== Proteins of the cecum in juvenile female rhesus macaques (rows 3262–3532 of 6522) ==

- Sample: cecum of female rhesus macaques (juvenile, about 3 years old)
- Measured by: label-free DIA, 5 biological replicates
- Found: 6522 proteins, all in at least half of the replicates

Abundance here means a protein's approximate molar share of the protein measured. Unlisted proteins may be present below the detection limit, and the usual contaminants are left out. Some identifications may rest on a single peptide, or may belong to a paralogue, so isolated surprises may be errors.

A0A1D5QS13: 10 ppm; MRE11 (Double-strand break repair protein): 10 ppm; A0A1D5RAQ9: 10 ppm; DNAJC9 (DnaJ homolog subfamily C member 9): 10 ppm; LYN (Tyrosine-protein kinase): 10 ppm; A0A1D5R848: 10 ppm; A0A0H4LFQ9 (Immunglobulin light chain variable region): 10 ppm; A0A1D5R7C9: 10 ppm; FBLIM1 (Filamin-binding LIM protein 1): 10 ppm; METAP1 (Methionine aminopeptidase): 10 ppm; COMMD8 (COMM domain containing 8): 10 ppm; WBP11 (WW domain-binding protein 11): 10 ppm; EGK_18436 (Protein sel-1 homolog 1): 10 ppm; C10orf125 (Fucose mutarotase): 10 ppm; F7G2K5: 10 ppm, detected in 4 of 5; F7H5T4: 10 ppm; FSD1 (Fibronectin type III and SPRY domain-containing protein 1): 10 ppm; EGK_10515 (Tubulin-folding cofactor B): 10 ppm; WBP2 (WW domain binding protein 2): 9.9 ppm; TBC1D17 (TBC1 domain family member 17): 9.9 ppm; ARHGAP27 (Rho GTPase activating protein 27): 9.9 ppm; PDK3 (Protein-serine/threonine kinase): 9.9 ppm; G7NA88: 9.9 ppm; SMARCC1 (SWI/SNF related, matrix associated, actin dependent regulator of chromatin subfamily c member 1): 9.9 ppm, detected in 4 of 5.
F7HS46: 9.9 ppm; RBM17 (Splicing factor 45): 9.9 ppm; AKT1 (RAC-alpha serine/threonine-protein kinase): 9.9 ppm; B4GALT5 (glucosylceramide beta-1,4-galactosyltransferase): 9.9 ppm; H9H4U1 (Ig-like domain-containing protein): 9.9 ppm; ZPR1 (Zinc finger protein ZPR1): 9.9 ppm; SUN1 (SUN domain-containing protein 1 isoform a): 9.9 ppm; A0A1D5QJX6: 9.9 ppm; QPRT (Nicotinate-nucleotide pyrophosphorylase [carboxylating]): 9.9 ppm; STRIP1 (Striatin-interacting protein 1): 9.8 ppm; CNOT10 (CCR4-NOT transcription complex subunit 10): 9.8 ppm; SETD3 (protein-histidine N-methyltransferase): 9.8 ppm; DAPK3 (non-specific serine/threonine protein kinase): 9.8 ppm; PLEKHF2 (Pleckstrin homology domain-containing family F member 2): 9.8 ppm; CXADR (CXADR Ig-like cell adhesion molecule): 9.8 ppm; HSBP1 (Heat shock factor-binding protein 1): 9.8 ppm, detected in 4 of 5; EGK_20888 (Cullin-4B): 9.8 ppm; RAP1GAP (RAP1 GTPase activating protein): 9.8 ppm, detected in 3 of 5; ZBTB7A (Zinc finger and BTB domain-containing protein 7A): 9.8 ppm; CCDC93 (Coiled-coil domain-containing protein 93): 9.8 ppm; TBC1D8B (TBC1 domain family member 8B): 9.8 ppm; EGK_01080 (UDENN domain-containing protein): 9.8 ppm, detected in 3 of 5; SEC24A (SEC24 homolog A, COPII coat complex component): 9.8 ppm; AUH (AU RNA binding methylglutaconyl-CoA hydratase): 9.8 ppm, detected in 4 of 5.
EGK_14184 (Zinc finger CCCH-type antiviral protein 1): 9.8 ppm; DCAF8 (Peroxisomal biogenesis factor 19): 9.8 ppm; F7CDQ0: 9.8 ppm; TOMM5 (Mitochondrial import receptor subunit TOM5 homolog isoform 1): 9.8 ppm; TRAPPC6B (Trafficking protein particle complex subunit 6B): 9.8 ppm; PPWD1 (Peptidylprolyl isomerase domain and WD repeat-containing protein 1): 9.8 ppm; EGK_17375 (Kunitz-type protease inhibitor 1): 9.8 ppm; GTF3C3 (General transcription factor 3C polypeptide 3 isoform 1): 9.8 ppm; XPO7 (Exportin 7): 9.7 ppm; EXOC3L2 (Exocyst complex component 3 like 2): 9.7 ppm; DHX32 (Putative pre-mRNA-splicing factor ATP-dependent RNA helicase DHX32): 9.7 ppm; A0A1D5QTJ7: 9.7 ppm; RABGGTA (Geranylgeranyl transferase type-2 subunit alpha): 9.7 ppm; A0A1D5QUL6: 9.7 ppm; LOC702827 (Gamma-aminobutyric acid receptor-associated protein): 9.7 ppm; A0A1D5Q9A1: 9.7 ppm; VKORC1L1 (vitamin-K-epoxide reductase (warfarin-sensitive)): 9.7 ppm; MAP2K3 (mitogen-activated protein kinase kinase): 9.7 ppm; BAG3 (BAG family molecular chaperone regulator 3): 9.7 ppm; A0A1D5QZA0: 9.7 ppm, detected in 3 of 5; A0A1D5QFZ0: 9.7 ppm; ACSM3 (medium-chain acyl-CoA ligase): 9.7 ppm; EFHD2 (EF-hand domain family member D2): 9.7 ppm; MAN2B2 (Alpha-mannosidase): 9.7 ppm.
TCIRG1 (V-type proton ATPase subunit a): 9.7 ppm; EGK_14564 (Histone H2B): 9.7 ppm; ATE1 (Arginyl-tRNA--protein transferase 1): 9.7 ppm; SP140 (SP140 nuclear body protein): 9.7 ppm; A0A1D5QBR3: 9.6 ppm; A0A1D5RHY7: 9.6 ppm; G6PC3 (Glucose-6-phosphatase): 9.6 ppm; EGK_18416 (GOLD domain-containing protein): 9.6 ppm; F7HI13: 9.6 ppm; MAN1A1 (alpha-1,2-Mannosidase): 9.6 ppm; EVL (Ena/VASP-like protein): 9.6 ppm, detected in 4 of 5; NAXD (ATP-dependent (S)-NAD(P)H-hydrate dehydratase): 9.6 ppm; A0A1D5RG16: 9.6 ppm; NECAP1 (Adaptin ear-binding coat-associated protein 1): 9.6 ppm; ARHGEF1 (Rho guanine nucleotide exchange factor 1): 9.6 ppm; DNAJB5 (DnaJ heat shock protein family (Hsp40) member B5): 9.6 ppm; A0A1D5QED4: 9.6 ppm; MANBA (Beta-mannosidase): 9.6 ppm; GOSR1 (Golgi SNAP receptor complex member 1): 9.6 ppm, detected in 4 of 5; HDGFL3 (HDGF like 3): 9.6 ppm; LRPAP1 (LDL receptor related protein associated protein 1): 9.6 ppm, detected in 4 of 5; SLC35F6 (Solute carrier family 35 member F6): 9.6 ppm; F7H436: 9.6 ppm; FAF1 (Fas associated factor 1): 9.6 ppm.
COMMD5 (COMM domain-containing protein 5): 9.6 ppm; TBL2 (Transducin beta like 2): 9.6 ppm; THOC2 (THO complex subunit 2): 9.6 ppm; A0A1D5QEF1: 9.6 ppm; F7HU19 (Immunoglobulin kappa variable 4-1): 9.6 ppm; TNS2 (Tensin-2): 9.6 ppm; LIG1 (DNA ligase): 9.6 ppm; KLKB1 (Plasma kallikrein): 9.6 ppm; ITGA7 (Integrin alpha-7): 9.5 ppm; ZCCHC8 (Zinc finger CCHC domain-containing protein 8): 9.5 ppm; NEK6 (NEK6-subfamily protein kinase): 9.5 ppm, detected in 4 of 5; STK3 (Serine/threonine-protein kinase 3): 9.5 ppm; TRIM21 (E3 ubiquitin-protein ligase TRIM21): 9.5 ppm; F6TB74: 9.5 ppm; ARHGEF2 (Rho guanine nucleotide exchange factor 2): 9.5 ppm; F7C5U8: 9.5 ppm, detected in 4 of 5; FIBP (FGF1 intracellular binding protein): 9.5 ppm; F7FXC0: 9.5 ppm; VPS26B (VPS26, retromer complex component B): 9.5 ppm; MCAT (Malonyl-CoA-acyl carrier protein transacylase, mitochondrial): 9.5 ppm; MRPL33 (Large ribosomal subunit protein bL33m): 9.5 ppm, detected in 4 of 5; TMEM35A (Novel acetylcholine receptor chaperone): 9.5 ppm; A0A1D5Q6L7: 9.5 ppm; ND4 (NADH-ubiquinone oxidoreductase chain 4): 9.5 ppm.
A0A1D5RKZ4: 9.5 ppm; EGK_06629 (Nuclear pore complex protein Nup98-Nup96): 9.5 ppm; STAU1 (Double-stranded RNA-binding protein Staufen homolog 1): 9.5 ppm; F7BTC4: 9.5 ppm; BCCIP (BRCA2 and CDKN1A interacting protein): 9.5 ppm, detected in 4 of 5; A0A1D5Q761: 9.5 ppm; PBDC1 (Polysaccharide biosynthesis domain containing 1): 9.5 ppm; DIAPH2 (Diaphanous related formin 2): 9.5 ppm; PDXP (Chronophin): 9.5 ppm; FHL3 (Four and a half LIM domains protein 3): 9.4 ppm; WLS (Wnt ligand secretion mediator): 9.4 ppm; BCL7B (B-cell CLL/lymphoma 7 protein family member B isoform 1): 9.4 ppm, detected in 4 of 5; AARS2 (Alanine--tRNA ligase): 9.4 ppm; F6WK94: 9.4 ppm, detected in 4 of 5; SMPX (Small muscular protein): 9.4 ppm; NGLY1 (Peptide-N(4)-(N-acetyl-beta-glucosaminyl)asparagine amidase): 9.4 ppm; EGK_08538 (U3 small nucleolar RNA-associated protein 18 homolog): 9.4 ppm; A0A1D5R167: 9.4 ppm, detected in 4 of 5; NBEAL2 (Neurobeachin-like protein 2): 9.4 ppm; B4GALT1 (Beta-1,4-galactosyltransferase): 9.4 ppm; LUC7L3 (Luc7-like protein): 9.4 ppm; PRMT3 (Protein arginine N-methyltransferase 3): 9.4 ppm, detected in 4 of 5; DERL3 (Derlin): 9.4 ppm; A0A1D5Q215: 9.4 ppm.
EGK_12934 (U3 small nucleolar RNA-associated protein 4 homolog): 9.4 ppm, detected in 4 of 5; TSPAN13 (Tetraspanin-13): 9.4 ppm; EGK_11933 (Carboxylic ester hydrolase): 9.4 ppm; GID8 (GID complex subunit 8 homolog): 9.4 ppm, detected in 4 of 5; A0A1D5RHL4: 9.4 ppm; A0A1D5QZW2: 9.4 ppm; I2CYU9: 9.4 ppm; ISLR (Immunoglobulin superfamily containing leucine-rich repeat protein): 9.4 ppm; DHDH (Trans-1,2-dihydrobenzene-1,2-diol dehydrogenase): 9.4 ppm; NUP214 (Nuclear pore complex protein Nup214): 9.3 ppm; C11H12orf57 (Protein C10): 9.3 ppm; CYBC1 (Essential for reactive oxygen species protein): 9.3 ppm, detected in 4 of 5; TP73 (Tumor protein p73): 9.3 ppm; TIA1 (TIA1 cytotoxic granule associated RNA binding protein): 9.3 ppm; PPHLN1 (Periphilin 1): 9.3 ppm, detected in 4 of 5; STON1 (Stonin-1): 9.3 ppm; CERS6 (Ceramide synthase 6): 9.3 ppm; EGK_09052 (Cytosolic endo-beta-N-acetylglucosaminidase): 9.3 ppm; F7HGX9: 9.3 ppm; ARAP1 (Phosphodiesterase): 9.3 ppm; AAAS (Aladin): 9.3 ppm; A0A1D5Q7M1: 9.3 ppm; APBB1IP (Amyloid beta A4 precursor protein-binding family B member 1-interacting protein): 9.3 ppm; DOP1B (DOP1 leucine zipper like protein B): 9.3 ppm.
EGK_02109 (Nidogen-1): 9.3 ppm, detected in 4 of 5; WDFY1 (WD repeat and FYVE domain-containing protein 1): 9.3 ppm; LOC100425930 (Tryptase delta 1): 9.3 ppm, detected in 4 of 5; EGK_11721 (LIM domain-containing protein 1): 9.3 ppm, detected in 4 of 5; A0A1D5QSP8: 9.3 ppm; NFU1 (NFU1 iron-sulfur cluster scaffold homolog, mitochondrial): 9.3 ppm; EGK_04975 (Glypican-1): 9.3 ppm, detected in 4 of 5; UHRF2 (E3 ubiquitin-protein ligase UHRF): 9.2 ppm; DBN1 (Drebrin): 9.2 ppm; SNX11 (Sorting nexin-11): 9.2 ppm; A0A1D5Q690: 9.2 ppm; DDX47 (RNA helicase): 9.2 ppm; APOBR (Apolipoprotein B receptor): 9.2 ppm, detected in 4 of 5; ALG2 (Alpha-1,3/1,6-mannosyltransferase ALG2): 9.2 ppm; ATP8B1 (Phospholipid-transporting ATPase): 9.2 ppm; WASHC5 (WASH complex subunit 5): 9.2 ppm; SPG21 (Maspardin): 9.2 ppm; CCDC47 (PAT complex subunit CCDC47): 9.2 ppm; EGK_04242 (Serine/threonine-protein kinase TAO3): 9.2 ppm; UBL5 (Ubiquitin-like protein 5): 9.2 ppm, detected in 4 of 5; F6VAQ6: 9.2 ppm, detected in 4 of 5; RDH11 (NADP-retinol dehydrogenase): 9.1 ppm; AMFR (E3 ubiquitin-protein ligase AMFR): 9.1 ppm; PPP1R2 (Protein phosphatase 1 regulatory inhibitor subunit 2): 9.1 ppm.
P2RX4 (P2X purinoceptor): 9.1 ppm; TMX2 (Thioredoxin-related transmembrane protein 2): 9.1 ppm; RWDD4 (RWD domain containing 4): 9.1 ppm, detected in 4 of 5; SLC35C1 (Solute carrier family 35 member C1): 9.1 ppm; CYP20A1 (Cytochrome P450 family 20 subfamily A member 1): 9.1 ppm; SEC24B (SEC24 homolog B, COPII coat complex component): 9.1 ppm; NUDT9 (ADP-ribose pyrophosphatase, mitochondrial): 9.1 ppm; LOC719262 (DNA polymerase): 9.1 ppm; EMC3 (ER membrane protein complex subunit 3): 9.1 ppm; GGH (folate gamma-glutamyl hydrolase): 9.1 ppm; MRPS35 (28S ribosomal protein S35, mitochondrial isoform 1): 9.1 ppm; PDE5A (Phosphodiesterase): 9.1 ppm; CTR9 (RNA polymerase-associated protein CTR9 homolog): 9.1 ppm; GABARAPL2 (Gamma-aminobutyric acid receptor-associated protein-like 2): 9.1 ppm; EGK_03970 (Acyl-CoA synthetase short-chain family member 3, mitochondrial): 9 ppm, detected in 4 of 5; SIRT5 (NAD-dependent protein deacylase sirtuin-5, mitochondrial): 9 ppm; AMPD2 (AMP deaminase): 9 ppm; STX16 (Aminopeptidase like 1): 9 ppm; SCAMP1 (Secretory carrier-associated membrane protein): 9 ppm; ADO (2-aminoethanethiol dioxygenase): 9 ppm; A0A1D5QWG2: 9 ppm; MAD2L1BP (MAD2L1 binding protein): 9 ppm, detected in 4 of 5; PRKCB (Protein kinase C): 9 ppm; NOP2 (Nucleolar protein 1): 9 ppm.
MTMR2 (Phosphatidylinositol-3,5-bisphosphate 3-phosphatase MTMR2): 9 ppm; FAM114A1 (Family with sequence similarity 114 member A1): 9 ppm; HECTD3 (E3 ubiquitin-protein ligase HECTD3): 9 ppm; POLR1D (DNA-directed RNA polymerases I and III subunit RPAC2): 9 ppm; EGK_06286 (Protein FAM180B): 9 ppm; A0A1D5Q1T0: 8.9 ppm; ACP5 (Tartrate-resistant acid phosphatase type 5): 8.9 ppm; CDC16 (Cell division cycle 16): 8.9 ppm; EGK_00800 (Maestro heat like repeat family member 7): 8.9 ppm, detected in 4 of 5; A0A1D5QVJ5: 8.9 ppm, detected in 4 of 5; C1QTNF5 (Complement C1q tumor necrosis factor-related protein 5): 8.9 ppm, detected in 4 of 5; PDPR (Pyruvate dehydrogenase phosphatase regulatory subunit, mitochondrial): 8.9 ppm; FXR1 (RNA-binding protein FXR1): 8.9 ppm; USP47 (Ubiquitin carboxyl-terminal hydrolase 47): 8.9 ppm; CADM3 (Cell adhesion molecule 3): 8.9 ppm; ECSIT (Evolutionarily conserved signaling intermediate in Toll pathway, mitochondrial): 8.9 ppm; F7CM14: 8.9 ppm, detected in 4 of 5; COMMD7 (COMM domain containing 7): 8.9 ppm; INPP5D (phosphatidylinositol-3,4,5-trisphosphate 5-phosphatase): 8.9 ppm; TRIM47 (E3 ubiquitin-protein ligase TRIM47): 8.9 ppm; SPTLC2 (serine C-palmitoyltransferase): 8.9 ppm; ZFYVE21 (Zinc finger FYVE-type containing 21): 8.9 ppm; AGA (N(4)-(Beta-N-acetylglucosaminyl)-L-asparaginase): 8.9 ppm, detected in 4 of 5; PRXL2A (Peroxiredoxin-like 2A): 8.9 ppm, detected in 4 of 5.
AFDN (Afadin): 8.9 ppm; EGK_00931 (VWFA domain-containing protein): 8.9 ppm; PTGES3L (Alanyl-tRNA editing protein Aarsd1): 8.9 ppm; NDST1 (N-deacetylase and N-sulfotransferase 1): 8.9 ppm; NHERF2 (Na(+)/H(+) exchange regulatory cofactor NHE-RF): 8.9 ppm; ARMC6 (Armadillo repeat-containing protein 6): 8.9 ppm, detected in 4 of 5; PTPN2 (Tyrosine-protein phosphatase non-receptor type): 8.9 ppm; SFXN4 (Sideroflexin-4): 8.8 ppm; A0A1D5Q602: 8.8 ppm; C12orf23 (Transmembrane protein 263): 8.8 ppm; SHPK (Sedoheptulokinase): 8.8 ppm, detected in 4 of 5; ELF1 (E74 like ETS transcription factor 1): 8.8 ppm; GHITM (Growth hormone-inducible transmembrane protein): 8.8 ppm; TRAPPC1 (Potassium voltage-gated channel subfamily A regulatory beta subunit 3): 8.8 ppm; DUSP23 (Dual specificity protein phosphatase 23): 8.8 ppm; NCKAP1L (NCK associated protein 1 like): 8.8 ppm; ARHGAP25 (Rho GTPase activating protein 25): 8.8 ppm; STK10 (non-specific serine/threonine protein kinase): 8.8 ppm, detected in 4 of 5; H9FWB0: 8.8 ppm, detected in 4 of 5; CNP (2',3'-cyclic-nucleotide 3'-phosphodiesterase): 8.8 ppm; AAK1 (AP2 associated kinase 1): 8.8 ppm, detected in 4 of 5; NUP133 (Nucleoporin 133): 8.8 ppm; A0A1D5QYU1 (Selenoprotein P N-terminal domain-containing protein): 8.8 ppm; FOLR2 (Folate receptor beta): 8.8 ppm.
F6SXG0: 8.8 ppm; F7EBS1: 8.7 ppm; NAT1 (arylamine N-acetyltransferase): 8.7 ppm; PKP3 (Plakophilin 3): 8.7 ppm, detected in 4 of 5; A0A1D5QQ67: 8.7 ppm; NFIC (Nuclear factor 1): 8.7 ppm; EGK_01830 (Complement factor H): 8.7 ppm.